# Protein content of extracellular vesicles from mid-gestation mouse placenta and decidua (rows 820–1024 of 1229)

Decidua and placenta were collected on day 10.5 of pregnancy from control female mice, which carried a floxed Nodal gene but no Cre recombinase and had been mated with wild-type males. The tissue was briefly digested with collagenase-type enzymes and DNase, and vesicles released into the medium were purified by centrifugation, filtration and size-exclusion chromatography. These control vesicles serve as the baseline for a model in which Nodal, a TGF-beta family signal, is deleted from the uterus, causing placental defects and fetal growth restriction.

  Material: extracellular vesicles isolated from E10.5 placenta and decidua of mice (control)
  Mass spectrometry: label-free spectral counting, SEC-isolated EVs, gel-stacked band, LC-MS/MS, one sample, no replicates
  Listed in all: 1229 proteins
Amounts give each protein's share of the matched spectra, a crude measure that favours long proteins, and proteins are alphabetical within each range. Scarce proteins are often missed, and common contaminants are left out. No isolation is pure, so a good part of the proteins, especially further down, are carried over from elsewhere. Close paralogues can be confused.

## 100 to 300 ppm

| gene | description | known location |
| --- | --- | --- |
| Aaas | Aladin | nucleus and nuclear pore complex |
| Abcg2 | Broad substrate specificity ATP-binding cassette transporter ABCG2 | cell membrane and apical cell membrane |
| Acaa2 | 3-ketoacyl-CoA thiolase, mitochondrial | mitochondrion |
| Acsf2 | Medium-chain acyl-CoA ligase ACSF2, mitochondrial | mitochondrion |
| Adgre5 | Adhesion G protein-coupled receptor E5 | cell membrane and secreted |
| Adipoq | Adiponectin | secreted |
| Afm | Afamin | secreted |
| Agrn | Agrin | synapse and cell membrane |
| Ahcy | Adenosylhomocysteinase | cytoplasm and melanosome |
| Aldh9a1 | 4-trimethylaminobutyraldehyde dehydrogenase | cytoplasm and cytosol |
| Alg11 | GDP-Man:Man(3)GlcNAc(2)-PP-Dol alpha-1,2-mannosyltransferase | endoplasmic reticulum |
| Alg5 | Dolichyl-phosphate beta-glucosyltransferase | endoplasmic reticulum |
| Ano10 | Anoctamin-10 | cell membrane |
| Ap1g1 | AP-1 complex subunit gamma-1 | Golgi and cytoplasmic vesicle |
| Apcs | Serum amyloid P-component | secreted |
| Apoa4 | Apolipoprotein A-IV | secreted |
| Aprt | Adenine phosphoribosyltransferase | cytoplasm |
| Asns | Asparagine synthetase [glutamine-hydrolyzing] |  |
| Atp6v1c1 | V-type proton ATPase subunit C 1 | cytoplasmic vesicle and secretory vesicle |
| Avil | Advillin | cytoplasm and cytoskeleton |
| B3galt4 | Beta-1,3-galactosyltransferase 4 | Golgi |
| B4galt7 | Beta-1,4-galactosyltransferase 7 | Golgi |
| Basp1 | Brain acid soluble protein 1 | cell membrane and cell projection |
| Bcap31 | B-cell receptor-associated protein 31 | endoplasmic reticulum |
| Brix1 | Ribosome biogenesis protein BRX1 homolog | nucleus and nucleolus |
| C5 | Complement C5 | secreted and target cell membrane |
| Ca2 | Carbonic anhydrase 2 | cytoplasm and cell membrane |
| Cad | Multifunctional protein CAD | cytoplasm and nucleus |
| Capg | Macrophage-capping protein | nucleus and cytoplasm |
| Capza2 | F-actin-capping protein subunit alpha-2 |  |
| Capzb | F-actin-capping protein subunit beta | cytoplasm and cytoskeleton |
| Cd151 | CD151 antigen | cell membrane |
| Cd38 | ADP-ribosyl cyclase/cyclic ADP-ribose hydrolase 1 | membrane |
| Cd47 | Leukocyte surface antigen CD47 | cell membrane |
| Cd55 | Complement decay-accelerating factor, GPI-anchored | cell membrane |
| Cd63 | CD63 antigen | cell membrane and lysosome |
| Cd81 | CD81 antigen | cell membrane and basolateral cell membrane |
| Cdh1 | Cadherin-1 | cell junction and adherens junction |
| Cdipt | CDP-diacylglycerol--inositol 3-phosphatidyltransferase | endoplasmic reticulum and cell membrane |
| Cds2 | Phosphatidate cytidylyltransferase 2 | endoplasmic reticulum |
| Chdh | Choline dehydrogenase, mitochondrial | mitochondrion |
| Chmp4b | Charged multivesicular body protein 4b | cytoplasm and cytosol |
| Chp1 | Calcineurin B homologous protein 1 | nucleus and cytoplasm |
| Clptm1l | Lipid scramblase CLPTM1L | endoplasmic reticulum |
| Clta | Clathrin light chain A | cytoplasmic vesicle membrane and membrane |
| Cnpy2 | Protein canopy homolog 2 | endoplasmic reticulum |
| Col12a1 | Collagen alpha-1(XII) chain | secreted and extracellular space |
| Col6a3 | Collagen alpha-3(VI) chain |  |
| Csnk2a2 | Casein kinase II subunit alpha' | nucleus and cytoplasm |
| Ctsa | Lysosomal protective protein | lysosome |
| Cul3 | Cullin-3 | nucleus and Golgi |
| Cyp2b10 | Cytochrome P450 2B10 | endoplasmic reticulum and microsome membrane |
| Dad1 | Dolichyl-diphosphooligosaccharide--protein glycosyltransferase subunit DAD1 | endoplasmic reticulum |
| Dcakd | Dephospho-CoA kinase domain-containing protein |  |
| Ddx18 | ATP-dependent RNA helicase DDX18 | nucleus and nucleolus |
| Degs1 | Sphingolipid delta(4)-desaturase DES1 | mitochondrion and endoplasmic reticulum |
| Derl1 | Derlin-1 | endoplasmic reticulum |
| Dhcr24 | Delta(24)-sterol reductase | endoplasmic reticulum and Golgi |
| Dhrsx | Polyprenol dehydrogenase | lipid droplet and secreted |
| Dlat | Dihydrolipoyllysine-residue acetyltransferase component of pyruvate dehydrogenase complex, mitochondrial | mitochondrion |
| Dlst | Dihydrolipoyllysine-residue succinyltransferase component of 2-oxoglutarate dehydrogenase complex, mitochondrial | mitochondrion and nucleus |
| Dynll1 | Dynein light chain 1, cytoplasmic | cytoplasm and cytoskeleton |
| Ech1 | Delta(3,5)-Delta(2,4)-dienoyl-CoA isomerase, mitochondrial | mitochondrion and peroxisome |
| Eif4a1 | Eukaryotic initiation factor 4A-I | cytoplasm and perinuclear region |
| Emc3 | ER membrane protein complex subunit 3 | endoplasmic reticulum |
| Eng | Endoglin | cell membrane |
| Entpd7 | Ectonucleoside triphosphate diphosphohydrolase 7 | cytoplasmic vesicle membrane |
| Eogt | EGF domain-specific O-linked N-acetylglucosamine transferase | endoplasmic reticulum |
| Etfa | Electron transfer flavoprotein subunit alpha, mitochondrial | mitochondrion |
| Ext1 | Exostosin-1 | Golgi and endoplasmic reticulum |
| Fam3d | Protein FAM3D | secreted |
| Farp1 | FERM, ARHGEF and pleckstrin domain-containing protein 1 | cell membrane and synapse |
| Fbl | rRNA 2'-O-methyltransferase fibrillarin | nucleus and nucleolus |
| Fbln2 | Fibulin-2 | secreted and extracellular space |
| Fh | Fumarate hydratase, mitochondrial | mitochondrion and cytoplasm |
| Fis1 | Mitochondrial fission 1 protein | mitochondrion and peroxisome |
| Flot1 | Flotillin-1 | cell membrane and endosome |
| Flt1 | Vascular endothelial growth factor receptor 1 | cell membrane and endosome |
| Fscn1 | Fascin | cytoplasm and cytosol |
| Fstl1 | Follistatin-related protein 1 | secreted |
| Galnt4 | Polypeptide N-acetylgalactosaminyltransferase 4 | Golgi |
| Glipr2 | Golgi-associated plant pathogenesis-related protein 1 | Golgi |
| Glt8d1 | Glycosyltransferase 8 domain-containing protein 1 | membrane |
| Gm2a | Ganglioside GM2 activator | lysosome |
| Gng12 | Guanine nucleotide-binding protein G(I)/G(S)/G(O) subunit gamma-12 | cell membrane |
| Gnpat | Dihydroxyacetone phosphate acyltransferase | peroxisome |
| Gns | N-acetylglucosamine-6-sulfatase | lysosome |
| Gpnmb | Transmembrane glycoprotein NMB | cell membrane and melanosome membrane |
| Gpr107 | Protein GPR107 | cell membrane and Golgi |
| Gys1 | Glycogen [starch] synthase, muscle |  |
| Gzmg | Granzyme G | cytolytic granule |
| Hadh | Hydroxyacyl-coenzyme A dehydrogenase, mitochondrial | mitochondrion and nucleus |
| Hadhb | Trifunctional enzyme subunit beta, mitochondrial | mitochondrion and endoplasmic reticulum |
| Hexa | Beta-hexosaminidase subunit alpha | lysosome |
| Hsd17b2 | Estradiol 17-beta-dehydrogenase 2 | endoplasmic reticulum |
| Hspb1 | Heat shock protein beta-1 | cytoplasm and nucleus |
| Ide | Insulin-degrading enzyme | cytoplasm and cytosol |
| Ilvbl | 2-hydroxyacyl-CoA lyase 2 | endoplasmic reticulum |
| Ipo7 | Importin-7 | cytoplasm and nucleus |
| Ist1 | IST1 homolog | cytoplasmic vesicle and cytoplasm |
| Itgal | Integrin alpha-L | cell membrane |
| Jchain | Immunoglobulin J chain | secreted |
| Kdelr2 | ER lumen protein-retaining receptor 2 | endoplasmic reticulum and Golgi |
| Kng1 | Kininogen-1 | secreted and extracellular space |
| Kpnb1 | Importin subunit beta-1 | cytoplasm and nucleus |
| Kras | GTPase KRas | cell membrane and endomembrane system |
| Lama2 | Laminin subunit alpha-2 | secreted and extracellular space |
| Lgmn | Legumain | lysosome |
| Lmf1 | Lipase maturation factor 1 | endoplasmic reticulum |
| Lmf2 | Lipase maturation factor 2 | endoplasmic reticulum |
| Lmna | Prelamin-A/C | nucleus and nucleoplasm |
| Lrp2 | Low-density lipoprotein receptor-related protein 2 | apical cell membrane and endosome lumen |
| Macroh2a1 | Core histone macro-H2A.1 | nucleus and chromosome |
| Mbl2 | Mannose-binding protein C | secreted |
| Mesd | LRP chaperone MESD | endoplasmic reticulum |
| Mpo | Myeloperoxidase | lysosome |
| Mttp | Microsomal triglyceride transfer protein large subunit | endoplasmic reticulum and Golgi |
| Myadm | Myeloid-associated differentiation marker | membrane |
| Mydgf | Myeloid-derived growth factor | secreted and endoplasmic reticulum |
| Nagpa | N-acetylglucosamine-1-phosphodiester alpha-N-acetylglucosaminidase | Golgi |
| Nap1l1 | Nucleosome assembly protein 1-like 1 | nucleus and cytoplasm |
| Nherf1 | Na(+)/H(+) exchange regulatory cofactor NHE-RF1 | cytoplasm and apical cell membrane |
| Nip7 | 60S ribosome subunit biogenesis protein NIP7 homolog | nucleus and nucleolus |
| Noc2l | Nucleolar complex protein 2 homolog | nucleus and nucleoplasm |
| Nol9 | Polynucleotide 5'-hydroxyl-kinase NOL9 | nucleus and nucleolus |
| Nop58 | Nucleolar protein 58 | nucleus and nucleolus |
| Nptn | Neuroplastin | cell membrane and postsynaptic density |
| Oas1a | 2'-5'-oligoadenylate synthase 1A | cytoplasm and mitochondrion |
| Obsl1 | Obscurin-like protein 1 | cytoplasm and perinuclear region |
| Olr1 | Oxidized low-density lipoprotein receptor 1 | cell membrane and membrane raft |
| P01631 | Ig kappa chain V-II region 26-10 |  |
| P01806 | Ig heavy chain V region 441 |  |
| P01864 | Ig gamma-2A chain C region secreted form | secreted |
| Paics | Bifunctional phosphoribosylaminoimidazole carboxylase/phosphoribosylaminoimidazole succinocarboxamide synthetase |  |
| Pef1 | Peflin | cytoplasm and endoplasmic reticulum |
| Peg10 | Retrotransposon-derived protein PEG10 | extracellular vesicle membrane and cytoplasm |
| Pi4ka | Phosphatidylinositol 4-kinase alpha | cytoplasm and cell membrane |
| Plec | Plectin | cytoplasm and cytoskeleton |
| Plpp3 | Phospholipid phosphatase 3 | cell membrane and basolateral cell membrane |
| Pls3 | Plastin-3 | cytoplasm |
| Podxl | Podocalyxin | apical cell membrane and cell projection |
| Poglut1 | Protein O-glucosyltransferase 1 | endoplasmic reticulum |
| Pon2 | Serum paraoxonase/arylesterase 2 | membrane |
| Prdx1 | Peroxiredoxin-1 | cytoplasm |
| Prkg2 | cGMP-dependent protein kinase 2 | apical cell membrane and cell membrane |
| Prl2c5 | Prolactin-2C5 | secreted |
| Prl8a2 | Decidual PRL-related protein |  |
| Prps2 | Ribose-phosphate pyrophosphokinase 2 |  |
| Psg22 | Pregnancy-specific glycoprotein 22 | secreted |
| Psmd11 | 26S proteasome non-ATPase regulatory subunit 11 |  |
| Ptgs1 | Prostaglandin G/H synthase 1 | microsome membrane and endoplasmic reticulum |
| Pttg1ip | Pituitary tumor-transforming gene 1 protein-interacting protein | cell membrane and cytoplasm |
| Qsox2 | Sulfhydryl oxidase 2 | membrane |
| Rab11b | Ras-related protein Rab-11B | recycling endosome membrane and cytoplasmic vesicle |
| Rab2a | Ras-related protein Rab-2A | endoplasmic reticulum and melanosome |
| Rer1 | Protein RER1 | Golgi |
| Rhob | Rho-related GTP-binding protein RhoB | late endosome membrane and cell membrane |
| Rpl13 | Large ribosomal subunit protein eL13 | cytoplasm |
| Rpl17 | Large ribosomal subunit protein uL22 | cytoplasm |
| Rpl19 | Large ribosomal subunit protein eL19 | cytoplasm |
| Rpl21 | Large ribosomal subunit protein eL21 | cytoplasm and cytosol |
| Rpl34 | Large ribosomal subunit protein eL34 | cytoplasm and cytosol |
| Rps15 | Small ribosomal subunit protein uS19 | cytoplasm |
| Rps18 | Small ribosomal subunit protein uS13 | cytoplasm |
| Rras2 | Ras-related protein R-Ras2 | cell membrane and Golgi |
| Rrm2 | Ribonucleoside-diphosphate reductase subunit M2 | cytoplasm and nucleus |
| Ruvbl1 | RuvB-like 1 | nucleus and nucleoplasm |
| Sdf2l1 | Stromal cell-derived factor 2-like protein 1 | endoplasmic reticulum |
| Sec22b | Vesicle-trafficking protein SEC22b | endoplasmic reticulum and Golgi |
| Septin9 | Septin-9 | cytoplasm and cytoskeleton |
| Serpina3n | Serine protease inhibitor A3N | secreted |
| Serpinc1 | Antithrombin-III | secreted and extracellular space |
| Serpind1 | Heparin cofactor 2 |  |
| Serpinf2 | Alpha-2-antiplasmin | secreted |
| Sil1 | Nucleotide exchange factor SIL1 | endoplasmic reticulum |
| Slc25a13 | Electrogenic aspartate/glutamate antiporter SLC25A13, mitochondrial | mitochondrion |
| Slc30a6 | Zinc transporter 6 | Golgi |
| Slc30a7 | Zinc transporter 7 | Golgi and cytoplasmic vesicle |
| Slc44a4 | Choline transporter-like protein 4 | membrane and apical cell membrane |
| Slc50a1 | Sugar transporter SWEET1 | Golgi and cell membrane |
| Slc7a1 | High affinity cationic amino acid transporter 1 | cell membrane |
| Spcs1 | Signal peptidase complex subunit 1 | endoplasmic reticulum |
| Spcs3 | Signal peptidase complex subunit 3 | endoplasmic reticulum |
| Sqor | Sulfide:quinone oxidoreductase, mitochondrial | mitochondrion |
| Sqstm1 | Sequestosome-1 | cytoplasmic vesicle and autophagosome |
| Ssb | Lupus La protein homolog | nucleus |
| Sting1 | Stimulator of interferon genes protein | endoplasmic reticulum and cytoplasm |
| Sumf2 | Inactive C-alpha-formylglycine-generating enzyme 2 | endoplasmic reticulum |
| Tagln2 | Transgelin-2 |  |
| Tars1 | Threonine--tRNA ligase 1, cytoplasmic | cytoplasm |
| Tep1 | Telomerase protein component 1 | nucleus and chromosome |
| Tmco1 | Calcium load-activated calcium channel | endoplasmic reticulum and Golgi |
| Tmed1 | Transmembrane emp24 domain-containing protein 1 | cell membrane and endoplasmic reticulum |
| Tmem120a | Transmembrane protein 120A | cell membrane and nucleus |
| Tmem30a | Cell cycle control protein 50A | membrane and cell membrane |
| Tmem87a | Transmembrane protein 87A | cell membrane and Golgi |
| Tor1a | Torsin-1A | endoplasmic reticulum and nucleus |
| Tpm2 | Tropomyosin beta chain | cytoplasm and cytoskeleton |
| Tpp1 | Tripeptidyl-peptidase 1 | lysosome and melanosome |
| Tsg101 | Tumor susceptibility gene 101 protein | cytoplasm and early endosome membrane |
| Tysnd1 | Peroxisomal leader peptide-processing protease | peroxisome |
| U5LP42 | Anti-H5N1 hemagglutinin monoclonal anitbody H5M9 heavy chain |  |
| Ube2o | (E3-independent) E2 ubiquitin-conjugating enzyme UBE2O | cytoplasm and nucleus |
| Yipf3 | Protein YIPF3 | cell membrane and Golgi |
| Ywhah | 14-3-3 protein eta | cytoplasm |